== RGMA (Repulsive guidance molecule BMP co-receptor a), Macaca mulatta [A0A1D5R3Z5] ==

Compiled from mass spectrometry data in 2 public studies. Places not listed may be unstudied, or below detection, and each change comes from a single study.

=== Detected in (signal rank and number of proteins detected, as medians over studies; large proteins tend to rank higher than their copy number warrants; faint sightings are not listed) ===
  cerebrospinal fluid [rank 250 of 750 (1 study)]
  superior temporal gyrus [rank 3600 of 6000 (1 study)]
  supramarginal gyrus [rank 4300 of 6200 (1 study)]